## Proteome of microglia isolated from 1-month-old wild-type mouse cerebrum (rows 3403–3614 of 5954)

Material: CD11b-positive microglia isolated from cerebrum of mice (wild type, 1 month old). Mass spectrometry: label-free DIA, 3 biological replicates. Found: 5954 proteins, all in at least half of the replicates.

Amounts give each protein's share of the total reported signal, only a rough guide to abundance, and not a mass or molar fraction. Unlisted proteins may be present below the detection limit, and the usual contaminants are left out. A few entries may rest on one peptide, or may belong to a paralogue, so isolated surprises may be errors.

| rank | gene | name | share (ppm) | detected in |
| --- | --- | --- | --- | --- |
| 3403 | Cnih1 | Protein cornichon homolog 1 | 21 | 3/3 |
| 3404 | Fmn2 | Formin-2 | 21 | 3/3 |
| 3405 | Cdkn1b | Cyclin-dependent kinase inhibitor 1B | 21 | 3/3 |
| 3406 | Rab39a | Ras-related protein Rab-39A | 21 | 3/3 |
| 3407 | Rpa1 | Replication protein A 70 kDa DNA-binding subunit | 21 | 3/3 |
| 3408 | Ube2f | NEDD8-conjugating enzyme UBE2F | 21 | 3/3 |
| 3409 | Mafg | Transcription factor MafG | 21 | 3/3 |
| 3410 | Ppwd1 | Peptidylprolyl isomerase domain and WD repeat-containing protein 1 | 21 | 3/3 |
| 3411 | Alg8 | Dolichyl pyrophosphate Glc1Man9GlcNAc2 alpha-1,3-glucosyltransferase | 21 | 3/3 |
| 3412 | Gusb | Beta-glucuronidase | 21 | 3/3 |
| 3413 | Smpd1 | Sphingomyelin phosphodiesterase | 21 | 3/3 |
| 3414 | Atp6v1g2 | V-type proton ATPase subunit G 2 | 21 | 3/3 |
| 3415 | Thoc6 | THO complex subunit 6 homolog | 21 | 3/3 |
| 3416 | Nelfcd | Negative elongation factor D | 21 | 3/3 |
| 3417 | Nf1 | Neurofibromin | 21 | 3/3 |
| 3418 | Yif1b | Protein YIF1B | 21 | 3/3 |
| 3419 | Nudcd3 | NudC domain-containing protein 3 | 21 | 3/3 |
| 3420 | Ppt2 | Lysosomal thioesterase PPT2 | 21 | 3/3 |
| 3421 | Tubgcp2 | Gamma-tubulin complex component 2 | 21 | 3/3 |
| 3422 | Bri3 | Membrane protein BRI3 | 21 | 3/3 |
| 3423 | Mpo | Myeloperoxidase | 21 | 3/3 |
| 3424 | Clec5a | C-type lectin domain family 5 member A | 21 | 3/3 |
| 3425 | Nckipsd | NCK-interacting protein with SH3 domain | 21 | 3/3 |
| 3426 | Shc1 | SHC-transforming protein 1 | 21 | 3/3 |
| 3427 | Tcp11l1 | T-complex protein 11-like protein 1 | 21 | 3/3 |
| 3428 | Man1a2 | Mannosyl-oligosaccharide 1,2-alpha-mannosidase IB | 21 | 3/3 |
| 3429 | Clec10a | C-type lectin domain family 10 member A | 21 | 3/3 |
| 3430 | Smpd4 | Sphingomyelin phosphodiesterase 4 | 21 | 3/3 |
| 3431 | Arl15 | ADP-ribosylation factor-like protein 15 | 21 | 3/3 |
| 3432 | Atg16l1 | Autophagy-related protein 16-1 | 21 | 3/3 |
| 3433 | Larp4b | La-related protein 4B | 21 | 3/3 |
| 3434 | Cand2 | Cullin-associated NEDD8-dissociated protein 2 | 21 | 3/3 |
| 3435 | Ifit3 | Interferon-induced protein with tetratricopeptide repeats 3 | 21 | 3/3 |
| 3436 | Rfk | Riboflavin kinase | 21 | 3/3 |
| 3437 | Tradd | Tumor necrosis factor receptor type 1-associated DEATH domain protein | 21 | 3/3 |
| 3438 | Cul4a | Cullin-4A | 21 | 3/3 |
| 3439 | Nup35 | Nucleoporin NUP35 | 21 | 3/3 |
| 3440 | Dennd4c | DENN domain-containing protein 4C | 21 | 3/3 |
| 3441 | Fam136a | Protein FAM136A | 21 | 3/3 |
| 3442 | Mios | GATOR2 complex protein MIOS | 21 | 3/3 |
| 3443 | Sh3pxd2b | SH3 and PX domain-containing protein 2B | 21 | 3/3 |
| 3444 | Cfap20 | Cilia- and flagella-associated protein 20 | 21 | 3/3 |
| 3445 | B4galt5 | Beta-1,4-galactosyltransferase 5 | 21 | 3/3 |
| 3446 | Atp6ap2 | Renin receptor | 21 | 3/3 |
| 3447 | Itfg1 | T-cell immunomodulatory protein | 21 | 3/3 |
| 3448 | Pde6d | Retinal rod rhodopsin-sensitive cGMP 3',5'-cyclic phosphodiesterase subunit delta | 21 | 3/3 |
| 3449 | Map1a | Microtubule-associated protein 1A | 21 | 3/3 |
| 3450 | Rhebl1 | GTPase RhebL1 | 21 | 3/3 |
| 3451 | Ifitm3 | Interferon-induced transmembrane protein 3 | 21 | 3/3 |
| 3452 | Ppp4r3a | Serine/threonine-protein phosphatase 4 regulatory subunit 3A | 21 | 3/3 |
| 3453 | Ndufv3 | NADH dehydrogenase [ubiquinone] flavoprotein 3, mitochondrial | 21 | 3/3 |
| 3454 | Mthfs | 5-formyltetrahydrofolate cyclo-ligase | 21 | 3/3 |
| 3455 | Nfam1 | NFAT activation molecule 1 | 21 | 3/3 |
| 3456 | Ten1 | CST complex subunit TEN1 | 21 | 3/3 |
| 3457 | Ubqln4 | Ubiquilin-4 | 21 | 3/3 |
| 3458 | Wipi2 | WD repeat domain phosphoinositide-interacting protein 2 | 21 | 3/3 |
| 3459 | Slc38a7 | Sodium-coupled neutral amino acid transporter 7 | 21 | 3/3 |
| 3460 | Tle3 | Transducin-like enhancer protein 3 | 21 | 3/3 |
| 3461 | Cog6 | Conserved oligomeric Golgi complex subunit 6 | 21 | 3/3 |
| 3462 | Ttc1 | Tetratricopeptide repeat protein 1 | 21 | 3/3 |
| 3463 | Ogfr | Opioid growth factor receptor | 21 | 3/3 |
| 3464 | Psmb5 | Proteasome subunit beta type-5 | 21 | 3/3 |
| 3465 | Adrb2 | Beta-2 adrenergic receptor | 21 | 3/3 |
| 3466 | Cttn | Src substrate cortactin | 21 | 3/3 |
| 3467 | Dnajb4 | DnaJ homolog subfamily B member 4 | 21 | 3/3 |
| 3468 | Exosc3 | Exosome complex component RRP40 | 20 | 3/3 |
| 3469 | Wdr7 | WD repeat-containing protein 7 | 20 | 3/3 |
| 3470 | Mettl26 | Methyltransferase-like 26 | 20 | 3/3 |
| 3471 | Nup37 | Nucleoporin Nup37 | 20 | 3/3 |
| 3472 | Limk1 | LIM domain kinase 1 | 20 | 3/3 |
| 3473 | Fbxo7 | F-box only protein 7 | 20 | 3/3 |
| 3474 | Slc4a4 | Electrogenic sodium bicarbonate cotransporter 1 | 20 | 3/3 |
| 3475 | Cbln4 | Cerebellin-4 | 20 | 3/3 |
| 3476 | Slc33a1 | Acetyl-coenzyme A transporter 1 | 20 | 3/3 |
| 3477 | Ormdl1 | ORM1-like protein 1 | 20 | 3/3 |
| 3478 | Orai1 | Calcium release-activated calcium channel protein 1 | 20 | 3/3 |
| 3479 | Nfya | Nuclear transcription factor Y subunit alpha | 20 | 3/3 |
| 3480 | Pxk | PX domain-containing protein kinase-like protein | 20 | 3/3 |
| 3481 | Alg10b | Dol-P-Glc:Glc(2)Man(9)GlcNAc(2)-PP-Dol alpha-1,2-glucosyltransferase | 20 | 3/3 |
| 3482 | Cav1 | Caveolin-1 | 20 | 3/3 |
| 3483 | Itga1 | Integrin alpha-1 | 20 | 3/3 |
| 3484 | Abcf2 | ATP-binding cassette sub-family F member 2 | 20 | 3/3 |
| 3485 | Sv2b | Synaptic vesicle glycoprotein 2B | 20 | 3/3 |
| 3486 | Cdc42se2 | CDC42 small effector protein 2 | 20 | 3/3 |
| 3487 | Ciao2a | Cytosolic iron-sulfur assembly component 2A | 20 | 3/3 |
| 3488 | Hars2 | Histidine--tRNA ligase, mitochondrial | 20 | 3/3 |
| 3489 | Polr2e | DNA-directed RNA polymerases I, II, and III subunit RPABC1 | 20 | 3/3 |
| 3490 | Suox | Sulfite oxidase, mitochondrial | 20 | 3/3 |
| 3491 | Carhsp1 | Calcium-regulated heat stable protein 1 | 20 | 3/3 |
| 3492 | Dnajc19 | Mitochondrial import inner membrane translocase subunit TIM14 | 20 | 3/3 |
| 3493 | Slc37a2 | Glucose-6-phosphate exchanger SLC37A2 | 20 | 3/3 |
| 3494 | Prg2 | Bone marrow proteoglycan | 20 | 3/3 |
| 3495 | Ddah1 | N(G),N(G)-dimethylarginine dimethylaminohydrolase 1 | 20 | 3/3 |
| 3496 | Slc25a51 | Mitochondrial nicotinamide adenine dinucleotide transporter SLC25A51 | 20 | 3/3 |
| 3497 | H2az1/H2az2 | Histone H2A.Z | 20 | 3/3 |
| 3498 | Tor2a | Torsin-2A | 20 | 3/3 |
| 3499 | Pcbd2 | Pterin-4-alpha-carbinolamine dehydratase 2 | 20 | 3/3 |
| 3500 | Vwf | von Willebrand factor | 20 | 3/3 |
| 3501 | Sephs2 | Selenide, water dikinase 2 | 20 | 3/3 |
| 3502 | Prkdc | DNA-dependent protein kinase catalytic subunit | 20 | 3/3 |
| 3503 | Nfic | Nuclear factor 1 C-type | 20 | 3/3 |
| 3504 | Zmiz1 | Zinc finger MIZ domain-containing protein 1 | 20 | 3/3 |
| 3505 | Son | Protein SON | 20 | 3/3 |
| 3506 | Rab33b | Ras-related protein Rab-33B | 20 | 3/3 |
| 3507 | Stambp | STAM-binding protein | 20 | 3/3 |
| 3508 | Golph3 | Golgi phosphoprotein 3 | 20 | 3/3 |
| 3509 | Isca2 | Iron-sulfur cluster assembly 2 homolog, mitochondrial | 20 | 3/3 |
| 3510 | Rbm42 | RNA-binding protein 42 | 20 | 3/3 |
| 3511 | Cdc23 | Cell division cycle protein 23 homolog | 20 | 3/3 |
| 3512 | Rapgef2 | Rap guanine nucleotide exchange factor 2 | 20 | 3/3 |
| 3513 | Psmg1 | Proteasome assembly chaperone 1 | 20 | 3/3 |
| 3514 | Wdr33 | pre-mRNA 3' end processing protein WDR33 | 20 | 3/3 |
| 3515 | Dap | Death-associated protein 1 | 20 | 3/3 |
| 3516 | Dlg1 | Disks large homolog 1 | 20 | 3/3 |
| 3517 | Tmcc3 | Transmembrane and coiled-coil domain protein 3 | 20 | 3/3 |
| 3518 | Rdh13 | Retinol dehydrogenase 13 | 20 | 3/3 |
| 3519 | Bcs1l | Mitochondrial chaperone BCS1 | 20 | 3/3 |
| 3520 | Slain2 | SLAIN motif-containing protein 2 | 20 | 3/3 |
| 3521 | Usp15 | Ubiquitin carboxyl-terminal hydrolase 15 | 20 | 3/3 |
| 3522 | Nubp1 | Cytosolic Fe-S cluster assembly factor NUBP1 | 20 | 3/3 |
| 3523 | Msi2 | RNA-binding protein Musashi homolog 2 | 20 | 3/3 |
| 3524 | Tomm20 | Mitochondrial import receptor subunit TOM20 homolog | 20 | 3/3 |
| 3525 | Mettl15 | 12S rRNA N(4)-cytidine methyltransferase METTL15 | 20 | 3/3 |
| 3526 | Akap10 | A-kinase anchor protein 10, mitochondrial | 20 | 3/3 |
| 3527 | Dpagt1 | UDP-N-acetylglucosamine--dolichyl-phosphate N-acetylglucosaminephosphotransferase | 20 | 3/3 |
| 3528 | Arl10 | ADP-ribosylation factor-like protein 10 | 20 | 3/3 |
| 3529 | Parvb | Beta-parvin | 20 | 3/3 |
| 3530 | Arhgap18 | Rho GTPase-activating protein 18 | 20 | 3/3 |
| 3531 | Senp8 | Sentrin-specific protease 8 | 20 | 3/3 |
| 3532 | Bnc1 | Zinc finger protein basonuclin-1 | 20 | 3/3 |
| 3533 | Parn | Poly(A)-specific ribonuclease PARN | 20 | 3/3 |
| 3534 | RO60 | RNA-binding protein Ro60 | 20 | 3/3 |
| 3535 | Tbc1d10b | TBC1 domain family member 10B | 20 | 3/3 |
| 3536 | Metap1 | Methionine aminopeptidase 1 | 19 | 3/3 |
| 3537 | Med28 | Mediator of RNA polymerase II transcription subunit 28 | 19 | 3/3 |
| 3538 | Cd163 | Scavenger receptor cysteine-rich type 1 protein M130 | 19 | 3/3 |
| 3539 | Zranb2 | Zinc finger Ran-binding domain-containing protein 2 | 19 | 3/3 |
| 3540 | Fli1 | Friend leukemia integration 1 transcription factor | 19 | 3/3 |
| 3541 | Ipo13 | Importin-13 | 19 | 3/3 |
| 3542 | Usp25 | Ubiquitin carboxyl-terminal hydrolase 25 | 19 | 3/3 |
| 3543 | Ccdc25 | Coiled-coil domain-containing protein 25 | 19 | 3/3 |
| 3544 | Pigu | GPI-anchor transamidase component PIGU | 19 | 3/3 |
| 3545 | Kcmf1 | E3 ubiquitin-protein ligase KCMF1 | 19 | 3/3 |
| 3546 | Syvn1 | E3 ubiquitin-protein ligase synoviolin | 19 | 3/3 |
| 3547 | Q80WR5 | UPF0688 protein C1orf174 homolog | 19 | 3/3 |
| 3548 | Avl9 | Late secretory pathway protein AVL9 homolog | 19 | 3/3 |
| 3549 | Stk38l | Serine/threonine-protein kinase 38-like | 19 | 3/3 |
| 3550 | S100a6 | Protein S100-A6 | 19 | 3/3 |
| 3551 | Sult1a1 | Sulfotransferase 1A1 | 19 | 3/3 |
| 3552 | Pnpla7 | Patatin-like phospholipase domain-containing protein 7 | 19 | 3/3 |
| 3553 | Cfh | Complement factor H | 19 | 3/3 |
| 3554 | Ddb2 | DNA damage-binding protein 2 | 19 | 3/3 |
| 3555 | Ndrg1 | Protein NDRG1 | 19 | 3/3 |
| 3556 | Ubp1 | Upstream-binding protein 1 | 19 | 3/3 |
| 3557 | Hdac10 | Polyamine deacetylase HDAC10 | 19 | 3/3 |
| 3558 | Atp2c1 | Calcium-transporting ATPase type 2C member 1 | 19 | 3/3 |
| 3559 | Bud31 | Protein BUD31 homolog | 19 | 3/3 |
| 3560 | Hdac6 | Protein deacetylase HDAC6 | 19 | 3/3 |
| 3561 | Uprt | Uracil phosphoribosyltransferase homolog | 19 | 3/3 |
| 3562 | Znf385a | Zinc finger protein 385A | 19 | 3/3 |
| 3563 | Gnb3 | Guanine nucleotide-binding protein G(I)/G(S)/G(T) subunit beta-3 | 19 | 3/3 |
| 3564 | Atp11c | Phospholipid-transporting ATPase 11C | 19 | 3/3 |
| 3565 | Itga9 | Integrin alpha-9 | 19 | 3/3 |
| 3566 | Tuba3a | Tubulin alpha-3 chain | 19 | 2/3 |
| 3567 | Arl11 | ADP-ribosylation factor-like protein 11 | 19 | 3/3 |
| 3568 | Gtf3c5 | General transcription factor 3C polypeptide 5 | 19 | 3/3 |
| 3569 | Ntaq1 | Protein N-terminal glutamine amidohydrolase | 19 | 3/3 |
| 3570 | Svil | Supervillin | 19 | 3/3 |
| 3571 | Rbck1 | RanBP-type and C3HC4-type zinc finger-containing protein 1 | 19 | 3/3 |
| 3572 | Rtn4ip1 | NAD(P)H oxidoreductase RTN4IP1, mitochondrial | 19 | 3/3 |
| 3573 | Bzw2 | eIF5-mimic protein 1 | 19 | 3/3 |
| 3574 | Otud6b | Deubiquitinase OTUD6B | 19 | 3/3 |
| 3575 | Polr2h | DNA-directed RNA polymerases I, II, and III subunit RPABC3 | 19 | 3/3 |
| 3576 | Cyria | CYFIP-related Rac1 interactor A | 19 | 3/3 |
| 3577 | Nudcd1 | NudC domain-containing protein 1 | 19 | 3/3 |
| 3578 | Ybx3 | Y-box-binding protein 3 | 19 | 3/3 |
| 3579 | Ube2q1 | Ubiquitin-conjugating enzyme E2 Q1 | 19 | 3/3 |
| 3580 | Dolpp1 | Dolichyldiphosphatase 1 | 19 | 3/3 |
| 3581 | Hgsnat | Heparan-alpha-glucosaminide N-acetyltransferase | 19 | 3/3 |
| 3582 | Ube2d1 | Ubiquitin-conjugating enzyme E2 D1 | 19 | 3/3 |
| 3583 | Kpna1 | Importin subunit alpha-5 | 19 | 3/3 |
| 3584 | Mlst8 | Target of rapamycin complex subunit LST8 | 19 | 3/3 |
| 3585 | Cpd | Carboxypeptidase D | 19 | 3/3 |
| 3586 | Sharpin | Sharpin | 19 | 3/3 |
| 3587 | Ccz1 | Vacuolar fusion protein CCZ1 homolog | 19 | 3/3 |
| 3588 | Ssu72 | RNA polymerase II subunit A C-terminal domain phosphatase SSU72 | 19 | 3/3 |
| 3589 | Arfgef2 | Brefeldin A-inhibited guanine nucleotide-exchange protein 2 | 19 | 3/3 |
| 3590 | Mlc1 | Membrane protein MLC1 | 19 | 3/3 |
| 3591 | Birc6 | Dual E2 ubiquitin-conjugating enzyme/E3 ubiquitin-protein ligase BIRC6 | 19 | 3/3 |
| 3592 | Mapre3 | Microtubule-associated protein RP/EB family member 3 | 19 | 3/3 |
| 3593 | Akt2 | RAC-beta serine/threonine-protein kinase | 19 | 3/3 |
| 3594 | Lmf2 | Lipase maturation factor 2 | 19 | 3/3 |
| 3595 | Oas1a | 2'-5'-oligoadenylate synthase 1A | 19 | 3/3 |
| 3596 | Tmbim6 | Bax inhibitor 1 | 19 | 3/3 |
| 3597 | Chp1 | Calcineurin B homologous protein 1 | 19 | 3/3 |
| 3598 | Ncs1 | Neuronal calcium sensor 1 | 19 | 3/3 |
| 3599 | Abhd4 | (Lyso)-N-acylphosphatidylethanolamine lipase | 19 | 3/3 |
| 3600 | Hmbs | Porphobilinogen deaminase | 19 | 3/3 |
| 3601 | Prune1 | Exopolyphosphatase PRUNE1 | 18 | 3/3 |
| 3602 | Atl1 | Atlastin-1 | 18 | 3/3 |
| 3603 | Clvs2 | Clavesin-2 | 18 | 3/3 |
| 3604 | Rsl1d1 | Ribosomal L1 domain-containing protein 1 | 18 | 3/3 |
| 3605 | Aarsd1 | Alanyl-tRNA editing protein Aarsd1 | 18 | 3/3 |
| 3606 | Tfap2a | Transcription factor AP-2-alpha | 18 | 3/3 |
| 3607 | Myo1b | Unconventional myosin-Ib | 18 | 3/3 |
| 3608 | Gfm1 | Elongation factor G, mitochondrial | 18 | 3/3 |
| 3609 | Ube4b | Ubiquitin conjugation factor E4 B | 18 | 3/3 |
| 3610 | Txndc9 | Thioredoxin domain-containing protein 9 | 18 | 3/3 |
| 3611 | Trim56 | E3 ubiquitin-protein ligase TRIM56 | 18 | 3/3 |
| 3612 | Txnl4a | Thioredoxin-like protein 4A | 18 | 3/3 |
| 3613 | Gtpbp4 | GTP-binding protein 4 | 18 | 3/3 |
| 3614 | Pvalb | Parvalbumin alpha | 18 | 3/3 |